## Homo sapiens BACE1 (Beta-secretase 1)

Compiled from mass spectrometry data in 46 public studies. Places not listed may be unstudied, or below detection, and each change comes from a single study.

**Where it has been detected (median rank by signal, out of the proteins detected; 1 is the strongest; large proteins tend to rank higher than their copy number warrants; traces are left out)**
- brain	no. 1800 of 5500 (2 studies, 660 to 3000)
- IMR-90 cells	no. 2400 of 7500 (1 study)
- iPSC-derived midbrain dopaminergic neurons	no. 3000 of 6800 (2 studies, 2800 to 3200)
- COR-L24 cells	no. 3500 of 8500 (1 study)
- iPSC-derived cortical neurons	no. 2800 of 4600 (1 study)
- iPSC-derived neurons	no. 3800 of 7500 (2 studies, 3700 to 4000)
- induced neurons	no. 4200 of 7600 (3 studies, 4000 to 4800)
- prefrontal cortex	no. 4600 of 8500 (1 study)
- hepatic stellate cells	no. 4200 of 6400 (1 study)
- osteoblasts	no. 4400 of 7100 (1 study)
- valve interstitial cells	no. 5100 of 7600 (1 study)
- Merkel cell carcinoma xenograft tumor (Homo sapiens with Mus musculus)	no. 6300 of 11000 (1 study)
- SH-SY5Y cells	no. 5900 of 9000 (2 studies, 5600 to 6200)
- iPSC-derived dopaminergic neurons	no. 6000 of 8800 (1 study)
- MAST109 cells	no. 6000 of 8700 (1 study)
- 1321N1 cells	no. 7100 of 11000 (1 study)

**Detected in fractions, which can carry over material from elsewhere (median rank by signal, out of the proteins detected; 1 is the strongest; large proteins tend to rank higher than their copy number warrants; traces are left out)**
- HEK293T cells, lysosomes	no. 730 of 2700 (1 study)

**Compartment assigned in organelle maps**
- endoplasmic reticulum	iNeurons

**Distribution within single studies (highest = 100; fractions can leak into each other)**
- MDA-MB-157 cells 100, T47D cells 67, MCF7 cells 56, HCC1143 cells 49, down to BT-20 cells 31
- COR-L24 cells 100, TT cells 6
- fractions of HEK293T cells: REEP5-positive ER membrane vesicles 100, microsomes 45, whole 19

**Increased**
- human ASC/TERT1 adipose-derived mesenchymal stem cells carrying an empty vector; osteogenic induction for 14 days vs growth medium (day 0), mock control cells: 2× (n=3)
- human ASC/TERT1 adipose-derived mesenchymal stem cells carrying a control shRNA vector; osteogenic induction for 14 days vs growth medium (day 0), control shRNA cells: 2.5× (n=3)
- primary human intrahepatic cholangiocytes grown in culture; 1 µM Compound X (18 h) vs DMSO vehicle: 1.6× (n=3)
- primary human intrahepatic cholangiocytes grown in culture; 3 µM Compound X (18 h) vs DMSO vehicle: 2× (n=3)
- primary human coronary artery endothelial cells cultured for 7 days; 1% O2 vs 20% O2 for 7 days: quantified only in 1% O2 (n=5)
- 10-week cortical organoids differentiated from human induced pluripotent stem cells vs human induced pluripotent stem cells (UCLiOO017-A-1 line); cortical organoids (IDMA medium) vs undifferentiated iPSCs: quantified only in IDMA organoid (n=3)
- 10-week cortical organoids differentiated from human induced pluripotent stem cells vs human induced pluripotent stem cells (UCLiOO017-A-1 line); cortical organoids (BrainPhys medium) vs undifferentiated iPSCs: quantified only in BrainPhys organoid (n=3)
- normal human dermal fibroblasts cultured in vitro; conversion into adipocyte-like cells vs non-converted fibroblasts: 8.7× (n=6)
- human Hap1 cells; chloroquine vs untreated: 3.8× (n=2)
- human Hap1 cells; chloroquine vs untreated, both DDI2 knockout: 2.9× (n=2)
- human HT-1080 fibrosarcoma cells; RSL3 vs vehicle (DMSO): 1.4× (n=3)
- human Huh7 hepatoma cells; 10 mM FAC vs untreated: 1.8× (n=4)
- human Huh7 hepatoma cells; 10 mM FAC with copper vs untreated: 1.7× (n=4)
- human hiPSC-derived Ngn2-induced neurons vs human hiPSCs; Ngn2-induced neurons (18 days) vs hiPSCs: quantified only in iN neurons (n=2)
- H9 human embryonic stem cells differentiating into induced neurons by NGN2 induction; day 1 vs day 0 of neuronal differentiation: 2× (n=2)
- H9 human embryonic stem cells differentiating into induced neurons by NGN2 induction; day 2 vs day 0 of neuronal differentiation: 3.6× (n=2)
- H9 human embryonic stem cells differentiating into induced neurons by NGN2 induction; day 4 vs day 0 of neuronal differentiation: 3.3× (n=2)
- H9 human embryonic stem cells differentiating into induced neurons by NGN2 induction; day 6 vs day 0 of neuronal differentiation: 4.4× (n=2); this study has 3 more such comparisons
- human iPSC-derived cells carrying doxycycline-inducible NGN2, cultured feeder-free; day 7 of neuronal induction vs undifferentiated iPSCs: quantified only in Day 7 neurons (n=3)
- human iPSC-derived cells carrying doxycycline-inducible NGN2, cultured feeder-free; day 14 of neuronal induction vs undifferentiated iPSCs: quantified only in Day 14 neurons (n=3)
- human iPSC-derived cardiomyocytes; day 60 vs day 5 of maturation, wild type: 7.7× (n=3)
- human iPSC-derived cardiomyocytes; day 60 vs day 5 of maturation, cTnC D65A mutant: 7.3× (n=3)
- human KOLF2.1J iPSCs differentiated into neurons in culture; day 14 of neuronal differentiation vs undifferentiated iPSCs: quantified only in day 14 (n=5)
- human KOLF2.1J iPSCs differentiated into neurons in culture; day 21 of neuronal differentiation vs undifferentiated iPSCs: quantified only in day 21 (n=5)
- human MDA-MB-231 triple-negative breast cancer cells; cisplatin-resistant vs cisplatin-sensitive: 1.6× (n=3)
- human SU-DHL-6 diffuse large B cell lymphoma cells; DOT1L inhibitor plus EZH2 inhibitor vs DMSO: 2.2× (n=4)

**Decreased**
- human 1BR3-hTERT immortalized fibroblasts; 6 Gy irradiation (48 h) vs untreated, in PBRM1 knockout cells: 1.7× (n=2)
- human HEK293 cells; COX6B1 knockout vs wild type: quantified only in Wild type (n=3)
- NP-40-insoluble fraction of human IMR90 lung fibroblasts; replicative senescent vs proliferative, both ATP-supplemented: 1.8× (n=4)
- proliferative early-passage human IMR90 lung fibroblasts; Inflachromene (5 days) vs untreated: 3.9× (n=3)
- proliferative early-passage human IMR90 lung fibroblasts; serum starvation (0.01% FBS, 1 day) vs complete medium: 1.6× (n=3)
- human induced pluripotent stem cells 201B7 vs human dermal fibroblasts HDF1388 in culture; iPSC 201B7 vs parental dermal fibroblasts: quantified only in Fibroblasts (n=3)
- human iPSC-derived (KOLF2.1J) neurons differentiated for 21 days; HSV-1 (MOI 1, 5 days) vs mock infection: 1.6× (n=3)
- in vitro differentiated human SGBS adipocytes; 10 µM TBBPA vs DMSO (8 days): 1.9× (n=4)
- in vitro differentiated human SGBS adipocytes; 10 µM TCBPA vs DMSO (8 days): 1.6× (n=4)
- in vitro differentiated human SGBS adipocytes; 10 µM TCBPS vs DMSO (8 days): 1.7× (n=4)

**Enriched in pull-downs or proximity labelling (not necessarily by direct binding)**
- streptavidin pull-downs of surface proximity-biotinylated proteins from human BLM melanoma cells; anti-PD-L1 proximity biotinylation pull-down vs IgG1 isotype control: 4.1× (n=3)

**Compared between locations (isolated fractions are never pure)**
- extracellular vesicles isolated by density gradient from postmortem brain tissue of individuals with Alzheimer's disease; density fraction 4 (endo-lysosomal-enriched EVs) vs fraction 1 (plasma membrane-enriched EVs): 2.6× lower (n=8)
- extracellular vesicles isolated by density gradient from postmortem brain tissue of individuals with Alzheimer's disease; density fraction 8 vs fraction 1: 6.5× lower (n=5)
- cortical brain tissue of healthy adult humans; isolated cerebral vessels vs bulk cortical tissue: 4× lower (n=4)

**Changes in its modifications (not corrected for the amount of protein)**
- S498 phosphorylation (P56817): human RPE-1 retinal pigment epithelial cells; DYRK1A(WT)-SFB overexpression vs parental: 1.4× higher (n=4)
- S498 phosphorylation (P56817): human RPE-1 retinal pigment epithelial cells; kinase-dead DYRK1A(K188R)-SFB vs wild-type DYRK1A-SFB overexpression: 1.5× lower (n=4)